**Pex11a (Peroxisomal membrane protein 11A), Rattus norvegicus**

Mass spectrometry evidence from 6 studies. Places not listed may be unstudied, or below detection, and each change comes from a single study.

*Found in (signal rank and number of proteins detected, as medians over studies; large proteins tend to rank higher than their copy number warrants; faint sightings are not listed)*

kidney tubules [#1400 of 5900 (1 study)]
glomerulus [#1900 of 6200 (1 study)]
prostate [#1600 of 3900 (1 study)]
kidney [#3200 of 7600 (2 studies, 2800 to 3600)]
liver [#2900 of 5200 (2 studies, 1300 to 4600)]

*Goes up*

Fbxw7 siRNA knockdown vs non-targeting control siRNA — rat primary oligodendrocyte precursor cells differentiated into oligodendrocytes in culture for 72 h after siRNA electroporation — 1.8x (n=5)